Small-molecule profile of wild-type rat heart at one year by GC-MS

Hearts from one-year-old wild-type rats, the control animals in a study of rats carrying a human amylin transgene, were flash frozen and extracted. Metabolites were converted to volatile trimethylsilyl derivatives and measured by gas chromatography–mass spectrometry. This method favours small polar metabolites such as sugars, organic acids, amino acids and free fatty acids.

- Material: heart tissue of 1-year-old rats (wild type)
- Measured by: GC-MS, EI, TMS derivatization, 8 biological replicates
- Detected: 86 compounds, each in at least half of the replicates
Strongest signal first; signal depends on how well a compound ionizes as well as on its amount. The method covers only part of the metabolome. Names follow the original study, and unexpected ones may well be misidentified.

Rank	Molecule	Found in
1	Phosphoric acid	8/8
2	Hexose	8/8
3	Inosine or Adenosine	8/8
4	Lactic acid	8/8
5	MG 18:0	8/8
6	Stearic acid	8/8
7	Cholesterol	8/8
8	Palmitic acid	8/8
9	Glutamic acid	8/8
10	Taurine	7/8
11	Arachidonic acid or Eicosapentaenoic acid	8/8
12	Urea	8/8
13	Linoleic acid	8/8
14	Glycerol	8/8
15	MG 16:0	8/8
16	Creatinine	8/8
17	Oleic acid	8/8
18	myo-Inositol	8/8
19	Fructose 6-phosphate	8/8
20	Docosahexaenoic acid	8/8
21	Malic acid	8/8
22	Glycerol 3-phosphate	8/8
23	Hypoxanthine	8/8
24	Ketopentose 5-phosphate	8/8
25	Hexose phosphate	8/8
26	Hypotaurine	8/8
27	Alanine	8/8
28	Glycine	8/8
29	Trisaccharide	8/8
30	Disaccharide	8/8
31	Phosphoethanolamine	8/8
32	Aldopentose	8/8
33	Nicotinamide	8/8
34	2-Aminoadipic acid	8/8
35	Serine	8/8
36	Threonine	8/8
37	Aspartic acid	8/8
38	Phenylalanine	8/8
39	Dehydroascorbic acid	8/8
40	Pentose phosphate	8/8
41	Heptadecanoic acid or Octadecanol	8/8
42	Lysine	8/8
43	Myristic acid or Pentadecanol	8/8
44	Fumaric acid	8/8
45	Ketohexose	8/8
46	3-Hydroxybutyric acid	8/8
47	Campesterol	8/8
48	Phosphoenolpyruvic acid	8/8
49	Uracil	8/8
50	Methylphosphate	8/8
51	Xanthine	7/8
52	Hexitol	8/8
53	Valine	8/8
54	beta-Sitosterol	8/8
55	Pentitol	8/8
56	Pantothenic acid	8/8
57	Leucine or Isoleucine	8/8
58	Inositol 2-phosphate	8/8
59	N-Acetylneuraminic acid	8/8
60	Citric acid or Isocitric acid	8/8
61	Tyrosine	7/8
62	Squalene	8/8
63	alpha-Tocopherol	8/8
64	Benzoic acid	8/8
65	Glutamine	7/8
66	Uridine or Pseudouridine	8/8
67	Arachidic acid	8/8
68	Malonic acid	8/8
69	Ethanolamine	6/8
70	Hexosamine	8/8
71	6-Phosphogluconic acid	7/8
72	Palmitoleic acid	5/8
73	2-Hydroxypyridine	8/8
74	Glutathione	7/8
75	Pyrophosphate	7/8
76	trans,trans-Muconic acid	6/8
77	AMP	5/8
78	Tetradecanedioic acid	6/8
79	Gamma-hydroxybutyric acid	5/8
80	2-Phosphoglyceric acid	6/8
81	Proline	8/8
82	6-Hydroxynicotinic acid	7/8
83	beta-Alanine or 3-Aminoisobutyric acid	7/8
84	Pyruvic acid	6/8
85	Gentisic acid	5/8
86	1-Dodecanol	4/8

Lactate, a hexose, inosine or adenosine, and the saturated fatty acids stearic and palmitic acid are among the strongest signals, together with cholesterol, glutamate and taurine. Taurine is abundant in heart muscle. Several names, such as hexose or disaccharide, cover isomers that electron-impact spectra cannot tell apart.